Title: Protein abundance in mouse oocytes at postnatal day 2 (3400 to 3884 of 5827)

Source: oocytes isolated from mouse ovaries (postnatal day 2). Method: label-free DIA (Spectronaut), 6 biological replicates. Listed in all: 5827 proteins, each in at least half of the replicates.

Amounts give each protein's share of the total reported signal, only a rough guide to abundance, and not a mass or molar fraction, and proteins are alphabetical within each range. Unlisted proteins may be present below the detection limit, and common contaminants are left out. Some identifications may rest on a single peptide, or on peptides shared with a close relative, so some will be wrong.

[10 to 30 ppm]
- Aatf
- Abcg2
- Abhd11
- Abhd12
- Acd
- Actn1
- Actr5
- Adat1
- Adi1
- Agpat3
- Agpat5
- Agr3
- Aida
- Akap10
- Akap9
- Aldh4a1
- Alg10b
- Alg9
- Alms1
- Angel1
- Ankrd49
- Ano10
- Anxa2
- Ap5b1
- Arfgef2
- Arfip2
- Arhgef18
- Armh3
- Asl
- Atp1b1
- Atp6v0a1
- Atp8a1
- Atrx
- Auh
- Avl9
- B3galt6
- Bacc1
- Baiap2l1
- Bid
- Bnip3
- Bop1
- Brox
- Btf3
- Cab39l
- Camk2b
- Carmil1
- Casp6
- Cbx5
- Ccdc15
- Ccdc47
- Ccdc51
- Ccdc88a
- Ccnt2
- Ccpg1
- Cdk12
- Cdk2
- Cds2
- Ceacam20
- Cenpf
- Cep41
- Cfap300
- Cgn
- Chaf1a
- Chek1
- Clcn7
- Clip2
- Clns1a
- Cnep1r1
- Cnnm3
- COA4
- Cog8
- Colgalt1
- Commd9
- Comt
- Cr1l
- Creld2
- Crls1
- Crxos
- Cryzl2
- Ctbp2
- Ctbs
- Ctnnd1
- Ctsf
- Ctsz
- Cyth2
- D030056L22Rik
- D2hgdh
- Dbx2
- Dcaf1
- Dcun1d3
- Ddx19b
- Ddx54
- Dhrs13
- Dhx40
- Dip2b
- Dis3
- Dlg1
- Dlgap4
- Dock9
- Dop1a
- Dpep3
- Drap1
- DSCC1
- Dst
- Dstyk
- Dtnbp1
- Dus1l
- Dus2
- Dym
- Dynlt1
- Dysf
- Eci2
- Ect2
- Edc3
- Eef2k
- Ei24
- Eif2d
- Eif5a2
- Emc3
- Epg5
- Esrp2
- Ess2
- Esyt1
- Faap100
- Fadd
- Fam151a
- Fam219b
- Fam234a
- Fam3a
- Fbp2
- Fbxl20
- Fbxo21
- Fbxo3
- Fbxo45
- Fbxw24
- Fdps
- Fdxr
- Fhip1a
- Flot2
- Fn3k
- Fnip1
- Foxk1
- Foxred1
- Foxred2
- Fuca1
- Gabpa
- Gk
- Glrx
- Glul
- Glyctk
- Glyr1
- Gm56451
- Gnpda1
- Gorab
- Gosr2
- Gpat3
- Gpatch11
- Gphn
- Gripap1
- Grpel2
- Gstm5
- Gtf2e2
- Gtf2f1
- H1-2
- Haus1
- Haus8
- Heca
- Hexb
- Hgh1
- Hif1an
- Higd2a
- Hint3
- Hmga2
- Ift22
- Igf1r
- Imp4
- Inppl1
- Ints10
- IntS13
- Ints4
- Ints6
- Irgq
- Jag1
- Kat8
- Katnal1
- Kctd3
- Kdm1a
- Kif23
- Kif5c
- Lamtor3
- Ldah
- Leng8
- Leo1
- Lipt1
- Lsm12
- Lss
- Lzic
- Map2
- Map3k20
- Map4k2
- Mapkbp1
- Mark2
- Maskbp3
- Max
- Mcc
- Mccc1
- Mcm8
- Mcrip1
- Mcts1
- Med15
- Med16
- Med18
- Med19
- Med6
- Med7
- Med8
- Mettl16
- Mfn2
- Mief1
- Mink1
- Mios
- Mpi
- Mrgbp
- Mrpl2
- Mrpl20
- Mrpl27
- Mrpl28
- Mrpl38
- Mrpl41
- Mrpl58
- Mrps33
- Msl3
- Msra
- Mtdh
- Mthfs
- Mtm1
- Mtmr2
- Mtmr3
- Mtnd5
- Mug1
- Mydgf
- N4bp2
- Naa16
- Nacc1
- Naglu
- Nanos1
- Natd1
- Ndc80
- Ndrg3
- Ndufa1
- Ndufab1
- Nelfcd
- Nemp1
- Nle1
- Nlrp4a
- Nol6
- Nop14
- Nop53
- Npc1
- Nsun6
- Ntan1
- Nudt14
- Nup210
- Oas1c
- Optn
- Osbpl6
- Otud6b
- Otud7b
- Otulin
- Oxnad1
- P3h1
- Padi2
- Paip2b
- Pak1ip1
- Pank2
- Pard3
- Parp12
- Pclo
- Pet117
- Pex11b
- Pgs1
- Pi4ka
- Pigt
- Pik3c2b
- Pip4k2b
- Pja1
- Pkig
- Pkp4
- Plcg2
- Pld3
- Pld6
- Plekha3
- Plscr3
- Plxnb2
- Pnp
- Polr1g
- Polr3d
- Polr3k
- Pomgnt2
- Pop4
- Ppcs
- Ppm1f
- Ppox
- Ppp1r11
- Ppp2r2d
- Ppp6r2
- Prepl
- Prickle2
- Prkab2
- Prkag1
- Prp4k
- Prpsap1
- Prpsap2
- Prxl2a
- Ptdss1
- Ptms
- Ptp4a2
- Ptpn2
- Pycr3
- Q3U6N9, UPF0488 protein C8orf33 homolog
- Qtrt2
- R3hdm4
- Rab24
- Rab35
- Rab3ip
- Rab4a
- Rabepk
- Rabgap1l
- Rabgef1
- Ralbp1
- Ralgapb
- Rap2b
- Rbm12b2
- Rcl1
- Rcor1
- Recql
- Rere
- Rhbdd1
- Riox2
- Rnaseh2b
- Rnf14
- Rnf141
- Rnf185
- Rnf2
- Rnf20
- Rnf213
- Rnpc3
- Rogdi
- Ropn1l
- Rpap1
- Rpap3
- Rpgr
- Rpl7l1
- Rpp14
- Rpp25l
- Rps6ka1
- Rragc
- Rrp1b
- Rwdd1
- Sbds
- Scaper
- Scml2
- Scrn3
- Sdf4
- Sdhaf1
- Sdr39u1
- Seh1l
- Selenof
- Selenoo
- Senp8
- Sephs2
- Serinc3
- Setd2
- Sh3gl1
- Shoc2
- Sin3a
- Slc25a22
- Slc25a36
- Slc27a3
- Slc35e1
- Slc7a5
- Smc3
- Smg7
- Smg8
- Smim8
- Smpd2
- Smyd3
- Snip1
- Snx8
- Spast
- Spc24
- Spc25
- Spg21
- Spg7
- Sptlc1
- Sptlc2
- Stat1
- Stbd1
- Stim1
- Stk3
- Stn1
- Stx3
- Stx5
- Stx6
- Syce1
- Tax1bp1
- Tbc1d23
- Tbck
- Tbl1xr1
- Tbpl2
- Tcea3
- Tcf3
- Tdrp
- Tefm
- Tex101
- Tex19.1
- Tex19.2
- Tex30
- Thg1l
- Thoc6
- Thyn1
- Tiprl
- Tjp2
- Tlk2
- Tmcc3
- Tmem120a
- Tmem126b
- Tmem19
- Tmem214
- Tmem243
- Tmem41a
- Tmx1
- Tnpo3
- Tor1aip2
- Tprg1l
- Trappc12
- Trappc14
- Trmt61a
- Tsen15
- Ttc4
- Tusc2
- Txndc9
- Tyms
- Uap1l1
- Ubac2
- Ube2a
- Ube2f
- Ube2q1
- Ube2r2
- Ube3c
- Ubp1
- Ubqln4
- Ubr2
- Ubtf
- Ubxn2b
- Ugcg
- Usp34
- Usp37
- Usp46
- Uvrag
- Vasp
- Vmp1
- Vps25
- Vps26c
- Vps39
- Vti1a
- Wdr44
- Wdr55
- Wdr59
- Xirp2
- Xlr
- Yap1
- Yipf6
- Ypel5
- Ythdf3
- Zar1
- Zc3h13
- Zc3hav1l
- Zfp280b
- Zfp36l2
- Zfyve26
- Zmym3
- Znf622
- Znrd2
- Zwilch